Mustn1 (Musculoskeletal embryonic nuclear protein 1), Mus musculus [Q99JI1]

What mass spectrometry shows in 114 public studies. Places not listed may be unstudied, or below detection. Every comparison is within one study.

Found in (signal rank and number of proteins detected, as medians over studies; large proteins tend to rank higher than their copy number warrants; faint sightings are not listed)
• aorta  rank 470 of 3600 (5 studies, 290 to 700)
• forepaw  rank 430 of 1800 (1 study)
• circle of Willis  rank 720 of 4000 (1 study)
• small mesenteric artery  rank 420 of 1100 (1 study)
• muscle-tendon junction  rank 920 of 3400 (1 study)
• cecum  rank 1100 of 4200 (1 study)
• flexor digitorum brevis muscle  rank 720 of 1700 (1 study)
• blood plasma  rank 680 of 1400 (2 studies, 130 to 1200)
• skeletal muscle  rank 1200 of 3700 (12 studies, middle half 680 to 1500)
• colon (Mus musculus with Citrobacter rodentium)  rank 1400 of 4700 (1 study)
• gastrocnemius muscle  rank 1200 of 3400 (5 studies, 810 to 1400)
• kidney abscess (Mus musculus with Staphylococcus aureus)  rank 960 of 2100 (1 study)
• thoracic aorta  rank 1500 of 4400 (2 studies, 590 to 2400)
• quadriceps muscle  rank 1200 of 3100 (3 studies, 1100 to 1700)
• soleus muscle  rank 1500 of 4500 (6 studies, 330 to 2900)
• C2C12 myotubes  rank 1400 of 3800 (3 studies, 390 to 1500)
• tibialis anterior muscle  rank 1100 of 1900 (4 studies, 420 to 1200)
• kidney cortex  rank 1100 of 1800 (1 study)
• sciatic nerve  rank 2100 of 5800 (2 studies, 1400 to 2800)
• heart  rank 2000 of 4700 (7 studies, 1500 to 3600)
• large intestine  rank 2400 of 7300 (1 study)
• colon  rank 2100 of 4800 (7 studies, 1000 to 3000)
• glomerulus  rank 2400 of 6200 (2 studies, 790 to 4000)
• abscess interface (Mus musculus with Staphylococcus aureus)  rank 1500 of 2200 (1 study)
• extensor digitorum longus muscle  rank 1900 of 3400 (2 studies, 1100 to 2600)
• GT1-7 cells  rank 2000 of 3700 (1 study)
• intestine  rank 3100 of 8000 (1 study)
• subcutaneous white adipose tissue  rank 2900 of 6900 (2 studies, 2400 to 3300)
• lung  rank 2800 of 6500 (10 studies, middle half 2000 to 4000)
• brain endothelial cells  rank 2100 of 3700 (2 studies, 2100 to 2200)
• NIH-3T3 cells  rank 2400 of 4600 (2 studies, 2000 to 2800)
• cerebrospinal fluid  rank 1900 of 2800 (1 study)
• muscle  rank 2200 of 3500 (1 study)
• alveolar type 2 cells  rank 2300 of 3700 (1 study)
• neuroblastoma tumor  rank 3400 of 8200 (2 studies, 2200 to 4600)
• tendon  rank 2300 of 3600 (1 study)
• embryonic fibroblasts  rank 3600 of 8500 (4 studies, 2200 to 5100)
• stomach  rank 3400 of 7700 (3 studies, 1800 to 3700)
• heart left ventricle  rank 2600 of 4200 (1 study)
• brown adipose tissue  rank 3200 of 6000 (2 studies, 3000 to 3300)
• cardiomyocytes  rank 3100 of 5500 (1 study)
• pericytes  rank 3100 of 5000 (1 study)
• liver  rank 3600 of 6500 (6 studies, 540 to 5000)
• visceral adipose tissue  rank 3700 of 6300 (2 studies, 1400 to 6000)
• left ventricle  rank 3400 of 5300 (2 studies, 3000 to 3800)
• diaphragm  rank 3700 of 6100 (1 study)
• microglia  rank 4300 of 8300 (2 studies, 2500 to 6200)
• primary myoblasts  rank 4000 of 6000 (1 study)
• pancreas  rank 5000 of 7900 (1 study)
• kidney  rank 7300 of 11000 (1 study)

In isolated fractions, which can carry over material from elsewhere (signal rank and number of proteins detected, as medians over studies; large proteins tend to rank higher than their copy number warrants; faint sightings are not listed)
• skeletal muscle, soluble fraction  rank 420 of 3100 (1 study)

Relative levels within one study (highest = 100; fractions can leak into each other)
• left ventricle 100, right ventricle 53, left atrium 51, right atrium 49
• skeletal muscle 100, muscle-tendon junction 63, tendon 13
• microglia 100
• skeletal muscle 100, large intestine 85, stomach 48, small intestine 33, down to heart 15

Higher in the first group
• treated vs untreated, in distal colon of mice: 1.6-fold (n=8)
• CDAHFD vs regular chow, in liver of mice: 1.9-fold (n=6)
• C26 tumour-bearing cachexia vs PBS control, both vehicle-treated, in liver of adult male CD2F1 mice: 3-fold (n=4)
• low arginine vs normal arginine medium, both with DMSO, in mouse MBEC4 brain microvascular endothelial cells: 1.7-fold (n=3)
• low arginine vs normal arginine medium, both with GCN2iB, in mouse MBEC4 brain microvascular endothelial cells: 1.9-fold (n=3)
• Psmb7 knockout vs ROSA control knockout, untreated, in RAW264.7-Dox-Cas9 mouse macrophage cells with Cas9 induced by doxycycline: 3.2-fold (n=3)
• Psmb7 knockout vs ROSA control knockout, both stimulated with LPS, in RAW264.7-Dox-Cas9 mouse macrophage cells with Cas9 induced by doxycycline: 2.8-fold (n=3)
• LPS vs untreated, in ROSA control knockout cells, in RAW264.7-Dox-Cas9 mouse macrophage cells with Cas9 induced by doxycycline: 3.5-fold (n=3)
• chronic hypoxia vs standard chow diet (normoxia), in right ventricle of adult mice: quantified only in RV hypoxia (n=4)
• hypergravity (3 g) vs normal gravity (1 g), in soleus muscle of adult male C57BL/6J mice: 2-fold (n=5)
• 4 weeks vs 1 week of age, in spleen of C57BL/6J mice: quantified only in 4 weeks (n=10)
• 8 weeks vs 4 weeks of age, in spleen of C57BL/6J mice: 1.6-fold (n=10)
• smooth muscle-specific LRP1 knockout vs wild type, in superior mesenteric artery of 14-week-old mice: 1.9-fold (n=4)

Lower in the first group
• Mustn1 knockout vs wild type, in descending thoracic aorta of 3-month-old female mice: quantified only in wild type (n=4)
• medium from Atg7 knockout adipocytes vs medium from wild type adipocytes, both on high-fat diet, in medium conditioned for 24 h by gonadal white adipose tissue adipocytes from high-fat-diet-fed mice: 3-fold (n=4)
• Alpk3 W1538X mutant (control AAV9) vs wild type, in hearts of adult C57BL/6J mice: 1.6-fold (n=5)
• hypoxia (10% O2) 48 h vs normoxia, in mouse HL-1 cardiomyocyte cells: 1.9-fold (n=3)
• APP NL-G-F knock-in vs wild type, 12 months old, in CD11b-positive microglia isolated from cerebrum of mice: 2.9-fold (n=3)
• day 3 vs day 1 after plating, Erk1 R84S, in NIH3T3 mouse fibroblast stable clones expressing human Erk1: 4.5-fold (n=3)
• day 3 vs day 1 after plating, Erk1 R84H, in NIH3T3 mouse fibroblast stable clones expressing human Erk1: 2.5-fold (n=3)
• 24 h 2D culture of primary hepatocytes vs whole liver, in primary hepatocytes isolated from liver of adult male C57BL/6NTac mice and 2D-cultured vs liver of adult male C57BL/6NTac mice: quantified only in Liver (n=8)
• p300/CBP double knockout (day 3) vs wild type, in tibialis anterior skeletal muscle of adult mice: 2.8-fold (n=3)
• high-fat diet vs control diet, in subcutaneous white adipose tissue of adult male C57BL/6 mice: 2.6-fold (n=6)
• Mustn1 knockout vs wild type, in tibialis anterior muscle of 3-month-old female mice: quantified only in wild type (n=4)

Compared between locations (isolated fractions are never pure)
• distal vs proximal colon epithelium, in Mus musculus: 2.1-fold higher (n=4)
• left atrium vs left ventricle, in heart tissue of mice: 1.9-fold lower (n=3)
• tendon vs central muscle, in soleus muscle of mice, dissected into parts: 7.7-fold lower (n=4)
• tendon vs muscle-tendon junction, in soleus muscle of mice, dissected into parts: 4.7-fold lower (n=4)

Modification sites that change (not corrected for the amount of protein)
• T6 phosphorylation (Q99JI1): HBSS starvation (1 h) vs fed DMEM, in ULK1-re-expressing cells, in ULK1/ULK2 double knockout mouse embryonic fibroblasts: 4-fold lower (n=5)
• T6 phosphorylation (Q99JI1): compound 258 (2 h) vs vehicle (2 h), in muscle bundles of mice: 3.9-fold lower (n=5)
• T6 phosphorylation (Q99JI1): compound 258 (30 min) vs vehicle (30 min), in muscle bundles of mice: 4-fold lower (n=5)
• T6 phosphorylation (Q99JI1): day 3 vs day 1 after plating, wild-type Erk1, in mouse NIH3T3 cell clones stably expressing human Erk1: 7.1-fold lower (n=3)
• T6 phosphorylation (Q99JI1): day 3 vs day 1 after plating, Erk1 R84H, in mouse NIH3T3 cell clones stably expressing human Erk1: 3.2-fold lower (n=3)
• T6 phosphorylation (Q99JI1): day 3 vs day 1 after plating, Erk1 R84S, in mouse NIH3T3 cell clones stably expressing human Erk1: 6-fold lower (n=3)